At1g45207 – Remorin family protein, Arabidopsis thaliana

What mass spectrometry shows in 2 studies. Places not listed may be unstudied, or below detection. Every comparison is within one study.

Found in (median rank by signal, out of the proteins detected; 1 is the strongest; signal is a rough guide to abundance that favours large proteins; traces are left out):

- whole plant; rank 4500 of 10000 (1 study)

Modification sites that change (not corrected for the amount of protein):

- S154 phosphorylation (AT1G45207): phosphite vs phosphate-starved [Arabidopsis thaliana suspension cell cultures]: 4-fold higher (n=3)
- S376 phosphorylation (AT1G45207): phosphate vs phosphate-starved [Arabidopsis thaliana suspension cell cultures]: quantified only in starved (n=4)